## PA1611 (Sensory/regulatory protein RpfC), Pseudomonas aeruginosa [Q9I3B1]

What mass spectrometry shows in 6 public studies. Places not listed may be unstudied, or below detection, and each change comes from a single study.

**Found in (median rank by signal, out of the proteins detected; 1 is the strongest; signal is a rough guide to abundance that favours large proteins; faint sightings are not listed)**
  cultured cells (Pseudomonas aeruginosa with Pseudomonas phage WCHPA-P1)	no. 1700 of 3400 (1 study)
  cultured cells	no. 2400 of 3800 (5 studies, 1500 to 2600)
  cultured cells (Pseudomonas aeruginosa with Pseudomonas phage phiKZ)	no. 2300 of 3300 (1 study)

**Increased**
  Pseudomonas aeruginosa clinical isolate LESB58 grown in cation-adjusted Mueller-Hinton broth; carbenicillin (4 h) vs untreated 4 h control: 3.2-fold (n=4)

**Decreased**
  Pseudomonas aeruginosa clinical isolate LESB58 grown in cation-adjusted Mueller-Hinton broth; hydrogen peroxide (2 h) vs untreated 2 h control: 1.6-fold (n=4)